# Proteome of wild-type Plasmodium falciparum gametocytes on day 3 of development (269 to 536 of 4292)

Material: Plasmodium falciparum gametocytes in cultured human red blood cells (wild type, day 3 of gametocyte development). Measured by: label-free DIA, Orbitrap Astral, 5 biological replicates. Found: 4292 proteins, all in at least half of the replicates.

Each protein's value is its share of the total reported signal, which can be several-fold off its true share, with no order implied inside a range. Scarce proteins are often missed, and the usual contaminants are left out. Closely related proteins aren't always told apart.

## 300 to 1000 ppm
Putative amino acid transporter AAT1 (AAT1); Actin-2 (ACT2); Cytoadherence-linked asexual protein 3.1 (CLAG3.1); Eukaryotic translation initiation factor 2 subunit 1 (eIF2alpha); Enolase (ENO); ER lumen protein-retaining receptor (ERD2); Fructose-bisphosphate aldolase (FBPA); Falcipain-1 (FP1); Falcipain-3 (FP3); Aminopeptidase N (M1AAP); Uncharacterized protein MAL13P1.336 (MAL13P1.336); Myosin-A (MyoA); DNA primase small subunit (PF14_0366); Parasite-infected erythrocyte surface protein (PF3D7_0103900); PF3D7_0104200; Heptatricopeptide repeat and RAP domain-containing protein, putative (PF3D7_0105200); Ras-related protein Rab-5C (PF3D7_0106800); Centrin-1 (PF3D7_0107000.1); Secreted ookinete protein, putative (PF3D7_0108700); Photosensitized INA-labeled protein PHIL1 (PF3D7_0109000); Translation-enhancing factor (PF3D7_0202400).
Early transcribed membrane protein 2 (PF3D7_0202500); 26S proteasome regulatory subunit RPN1, putative (PF3D7_0205900); Uncharacterized protein (PF3D7_0210900); Uncharacterized protein (PF3D7_0212500); Replication factor C subunit 2, putative (PF3D7_0218000); Stevor-like (PF3D7_0300900); Vesicle-fusing ATPase (PF3D7_0303000); Dihydrolipoamide acetyltransferase component of pyruvate dehydrogenase complex (PF3D7_0303700); Glycerol-3-phosphate dehydrogenase (PF3D7_0306400); ATP synthase F0 subunit d-like protein, putative (PF3D7_0311800); 60S ribosomal protein L26, putative (PF3D7_0312800); Eukaryotic translation initiation factor 4E (PF3D7_0315100); Zinc finger protein, putative (PF3D7_0315600); Kinetochore protein NUF2, putative (PF3D7_0316500); Protein YOP1, putative (PF3D7_0316700); Stomatin-like protein, putative (PF3D7_0318100); RNA helicase (PF3D7_0320800); TMEM33 domain-containing protein, putative (PF3D7_0405600); NAD(P)-binding protein, putative (PF3D7_0409500); Eukaryotic translation initiation factor 3 subunit M (PF3D7_0418200); 60S ribosomal protein L7ae/L30e, putative (PF3D7_0419800).
Transmembrane emp24 domain-containing protein, putative (PF3D7_0422100); Glideosome associated protein with multiple membrane spans 2 (PF3D7_0423500); Skeleton-binding protein 1 (PF3D7_0501300); Merozoite surface protein 8 (PF3D7_0502400); 60S ribosomal protein L31 (PF3D7_0503800); 3-methyl-2-oxobutanoate dehydrogenase (2-methylpropanoyl-transferring) (PF3D7_0504600); Uncharacterized protein (PF3D7_0505400); Small ubiquitin-related modifier (PF3D7_0505800); Ras-related protein Rab-1A (PF3D7_0513800); 60S ribosomal protein L2 (PF3D7_0516900); Eukaryotic translation initiation factor 3 subunit B (PF3D7_0517700); SWIB/MDM2 domain-containing protein (PF3D7_0518200); Single-stranded DNA-binding protein, putative (PF3D7_0520400); Mitochondrial-processing peptidase subunit alpha, putative (PF3D7_0523100); Mitochondrial import receptor subunit TOM22, putative (PF3D7_0524700); Long-chain-fatty-acid--CoA ligase (PF3D7_0525100); Transmembrane emp24 domain-containing protein, putative (PF3D7_0526900); Hsc70-interacting protein (PF3D7_0527500); Lysine-rich membrane-associated PHISTb protein (PF3D7_0532400); Elongation of fatty acids protein (PF3D7_0605900); WD repeat-containing protein (PF3D7_0606600).
Eukaryotic translation initiation factor 5B (PF3D7_0607000); T-complex protein 1 subunit zeta (PF3D7_0608700); Transcription elongation factor SPT5, putative (PF3D7_0610900); Uncharacterized protein (PF3D7_0611800); Kinetochore protein NDC80 (PF3D7_0616200); Malate:quinone oxidoreductase (PF3D7_0616800); Mitochondrial import receptor subunit TOM40, putative (PF3D7_0617000); AP-2 complex subunit alpha, putative (PF3D7_0617100); Nuclear segregation protein (PF3D7_0617200); CCAAT-box DNA binding protein subunit B (PF3D7_0618000); Pyruvate kinase (PF3D7_0626800); Transportin (PF3D7_0627700); Uncharacterized protein (PF3D7_0702500); Erythrocyte membrane-associated antigen (PF3D7_0703500); 40S ribosomal protein S29, putative (PF3D7_0705700); Uncharacterized protein (PF3D7_0706500); AAA family ATPase, putative (PF3D7_0707400); E3 ubiquitin-protein ligase CHIP (PF3D7_0707700); Heat shock protein 110 (PF3D7_0708800); Prodrug activation and resistance esterase (PF3D7_0709700); 60S ribosomal protein L34 (PF3D7_0710600).
Regulator of chromosome condensation, putative (PF3D7_0711500); Uncharacterized protein (PF3D7_0721100); Rhoptry-associated leucine zipper-like protein 1 (PF3D7_0722200); Allantoicase domain-containing protein (PF3D7_0729100); EMP1-trafficking protein (PF3D7_0730900); Sentrin-specific protease 2, putative (PF3D7_0801700); Filament assembling protein, putative (PF3D7_0803200); peptidylprolyl isomerase (PF3D7_0812500); Eukaryotic translation initiation factor 3 subunit G (PF3D7_0815600); Chaperone protein ClpB1 (PF3D7_0816600); Histidine triad nucleotide-binding protein 1 (PF3D7_0817500); Rhoptry neck protein 5 (PF3D7_0817700); Dynamin N-terminal domain-containing protein (PF3D7_0821000); Large ribosomal subunit protein eL22 (PF3D7_0821700); Small nuclear ribonucleoprotein G (PF3D7_0822300); Dicarboxylate/tricarboxylate carrier (PF3D7_0823900); Nucleoside transporter 2 (PF3D7_0824400); ATP synthase-associated protein, putative (PF3D7_0825400); Plasmodium RESA N-terminal domain-containing protein (PF3D7_0831300); Plasmodium RESA N-terminal domain-containing protein (PF3D7_0831400); Protein RER1 (PF3D7_0903100).
60S ribosomal protein L32 (PF3D7_0903900); Signal peptidase complex subunit 3 (PF3D7_0904400); PF3D7_0904700; Replication protein A1, small (PF3D7_0904800); Dynein heavy chain, putative (PF3D7_0905300); Small nuclear ribonucleoprotein Sm D3 (PF3D7_0909800); SAP domain-containing protein, putative (PF3D7_0912500); 26S proteasome regulatory subunit RPN8, putative (PF3D7_0912900); Elongation factor 1-beta (PF3D7_0913200); Phospholipid or glycerol acyltransferase, putative (PF3D7_0914200); RNA-binding protein musashi, putative (PF3D7_0916700); Nucleosome assembly protein (PF3D7_0919000); Protein disulfide isomerase (PF3D7_0919400); Ubiquitin-like protein, putative (PF3D7_0922100); S-adenosylmethionine synthase (PF3D7_0922200); V-type proton ATPase subunit E, putative (PF3D7_0934500); UBX domain-containing protein, putative (PF3D7_0934700); Cytoadherence linked asexual protein 9 (PF3D7_0935800); Ring-exported protein 2 (PF3D7_0936000); Early transcribed membrane protein 10.1 (PF3D7_1001500); Small ribosomal subunit protein uS10 (PF3D7_1003500).
AP2 domain transcription factor AP2-I (PF3D7_1007700); Eukaryotic translation initiation factor 3 subunit D (PF3D7_1007900); 26S proteasome regulatory subunit 4 homolog (PF3D7_1008400); Nucleolar protein 5, putative (PF3D7_1008800); Eukaryotic translation initiation factor 2 subunit beta (PF3D7_1010600); Autophagy-related protein 18 (PF3D7_1012900); Prohibitin (PF3D7_1014700); Transmembrane 9 superfamily member (PF3D7_1021400); PHAX domain-containing protein, putative (PF3D7_1021900); Chromodomain-helicase-DNA-binding protein 1 homolog, putative (PF3D7_1023900); Centrin-3 (PF3D7_1027700.2); Ribosome production factor 2 homolog (PF3D7_1028400); Derlin (PF3D7_1032500); Uncharacterized protein (PF3D7_1036900); Chromatin remodeling protein (PF3D7_1104200); Translocon component PTEX88 (PF3D7_1105600); RuvB-like helicase (PF3D7_1106000); Polyadenylate-binding protein-interacting protein 1, putative (PF3D7_1107300); non-specific serine/threonine protein kinase (PF3D7_1108400); DnaJ homolog subfamily C member 16 (PF3D7_1108700); RNA-binding protein, putative (PF3D7_1110400).
Guanine nucleotide-exchange factor SEC12 (PF3D7_1116400); Heat shock protein 90, putative (PF3D7_1118200); Phosphoglycerate mutase (PF3D7_1120100); Golgi protein 2 (PF3D7_1123500); Endoplasmic reticulum oxidoreductin, putative (PF3D7_1124000); ethanolamine kinase (PF3D7_1124600); GrpE protein homolog (PF3D7_1124700); 60S ribosomal protein L35, putative (PF3D7_1124900); Sm protein F (PF3D7_1126900); Protein phosphatase, putative (PF3D7_1127000); 26S protease regulatory subunit 6A, putative (PF3D7_1130400); Apical membrane antigen 1 (PF3D7_1133400); Coatomer subunit delta (PF3D7_1134800); Tudor staphylococcal nuclease (PF3D7_1136300); CLPTM1 domain-containing protein, putative (PF3D7_1137300); UVB-resistance protein UVR8 homologue (PF3D7_1137400); 60S ribosomal protein L35ae, putative (PF3D7_1142600); ATP synthase-associated protein, putative (PF3D7_1142800); Coatomer subunit gamma (PF3D7_1145100); Dynamin-like protein (PF3D7_1145400); Antigen 332, DBL-like protein (PF3D7_1149000).
Ring-infected erythrocyte surface antigen (PF3D7_1149200); Plasmodium RESA N-terminal domain-containing protein (PF3D7_1201000); Mitochondrial phosphate carrier protein (PF3D7_1202200); Eukaryotic translation initiation factor 5A (PF3D7_1204300); Glycerol-3-phosphate 1-O-acyltransferase (PF3D7_1212500); Eukaryotic translation initiation factor 3 subunit A (PF3D7_1212700); Male development gene 1 (PF3D7_1216500); Dynamin-like protein, putative (PF3D7_1218500); Heterochromatin protein 1 (PF3D7_1220900); Phospholipid-transporting ATPase, putative (PF3D7_1223400); GTP cyclohydrolase 1 (PF3D7_1224000); Haloacid dehalogenase-like hydrolase, putative (PF3D7_1226100); Uncharacterized protein (PF3D7_1227600); T-complex protein 1 subunit gamma (PF3D7_1229500); ATP-dependent protease subunit ClpQ (PF3D7_1230400); Periodic tryptophan protein 1, putative (PF3D7_1237600); AP2 domain transcription factor, putative (PF3D7_1239200); Signal recognition particle receptor subunit beta (PF3D7_1246800); Gamete antigen 27/25 (PF3D7_1302100); Small heat shock protein, putative (PF3D7_1304500); Alpha/beta hydrolase (PF3D7_1306200).
ATP synthase subunit O, mitochondrial, putative (PF3D7_1310000); ER membrane protein complex subunit 7, putative (PF3D7_1310500); 2-oxoisovalerate dehydrogenase subunit alpha (PF3D7_1312600); Golgi protein 1 (PF3D7_1320000); 60S ribosomal protein L23 (PF3D7_1323400); L-lactate dehydrogenase (PF3D7_1324900); ER lumen protein retaining receptor 1, putative (PF3D7_1330400.1); RNA-binding protein, putative (PF3D7_1330800); 20 kDa chaperonin (PF3D7_1333000); Merozoite surface protein 7 (PF3D7_1335100); Elongation factor 1-gamma, putative (PF3D7_1338300); Phosphate transporter (PF3D7_1340900); Casein kinase II subunit beta (PF3D7_1342400); Kelch protein K13 (PF3D7_1343700); Endoplasmic reticulum chaperone GRP170 (PF3D7_1344200); Uncharacterized protein (PF3D7_1349600); Membrane associated histidine-rich protein 2 (PF3D7_1353200); V-type proton ATPase 21 kDa proteolipid subunit, putative (PF3D7_1354400); PhIL1 interacting protein PIP1 (PF3D7_1355600); YOP1-like protein, putative (PF3D7_1358700); CUGBP Elav-like family member 1 (PF3D7_1359400).
RNA-binding protein, putative (PF3D7_1360900.1); RuvB-like helicase (PF3D7_1362200); Calcium load-activated calcium channel (PF3D7_1362300); Signal recognition particle receptor subunit alpha, putative (PF3D7_1366600); Phosphatidylserine synthase, putative (PF3D7_1366800); Mitochondrial import inner membrane translocase subunit (PF3D7_1368600); Early transcribed membrane protein 14.1 (PF3D7_1401400); Plasmodium RESA N-terminal domain-containing protein (PF3D7_1401600); Translocation associated membrane protein, putative (PF3D7_1403700); 40S ribosomal protein S8 (PF3D7_1408600); COPI associated protein (PF3D7_1409400); Phosphatidate cytidylyltransferase (PF3D7_1409900); ER membrane protein complex subunit 2 (PF3D7_1410000); Uncharacterized protein (PF3D7_1410700); 60S ribosomal protein L10, putative (PF3D7_1414300); Prefoldin subunit 2, putative (PF3D7_1416900); eIF3h C-terminal domain-containing protein (PF3D7_1419700); 60S ribosomal protein L21 (PF3D7_1426000); Nascent polypeptide-associated complex subunit beta (PF3D7_1426100); Endoplasmic reticulum transmembrane protein (PF3D7_1429600); PhIL1 interacting protein PIP3 (PF3D7_1430800).
Uncharacterized protein (PF3D7_1435600); Ataxin-2 like protein, putative (PF3D7_1435700.1); N-acetyltransferase, GNAT family, putative (PF3D7_1437000); Translocation protein SEC62 (PF3D7_1438100); Allantoicase, putative (PF3D7_1440500); FACT complex subunit SSRP1 (PF3D7_1441400); 1-acyl-sn-glycerol-3-phosphate acyltransferase, putative (PF3D7_1444300); Uncharacterized protein (PF3D7_1445700); Centrin-2 (PF3D7_1446600); Calponin homology domain-containing protein, putative (PF3D7_1447800); Multidrug resistance protein 2 (PF3D7_1447900); Sortilin (PF3D7_1451800); Inner membrane complex sub-compartment protein 3 (PF3D7_1460600); 40S ribosomal protein S28e, putative (PF3D7_1461300); MORN repeat protein, putative (PF3D7_1461400); Replication factor C subunit 3, putative (PF3D7_1463200); Serine/threonine protein phosphatase UIS2, putative (PF3D7_1464600); V-type proton ATPase subunit (PF3D7_1464700); Kelch domain-containing protein, putative (PF3D7_1468100); Acetyl-CoA carboxylase (PF3D7_1469600); Inorganic anion exchanger, inorganic anion antiporter (PF3D7_1471200).
Diacylglycerol kinase (PF3D7_1471400); histone deacetylase (PF3D7_1472200); Uncharacterized protein (PF3D7_1474000); Vacuole membrane protein 1, putative (PF3D7_1474600); Uncharacterized protein (PF3D7_1476500); Merozoite surface protein P92 (PF92); T-cell immunomodulatory protein homolog (PFE1445c); Phosphoglycerate kinase (PGK); Phospholipid scramblase (PLSCR); Plasmepsin II (PMII); Signal peptidase complex catalytic subunit SEC11 (SEC11); Protein SEY1 homolog (SEY1); Signal peptidase complex subunit 2 (SPC25); Thioredoxin 2 (TRX2); V-type proton ATPase catalytic subunit A (vapA); Vacuolar iron transporter (VIT).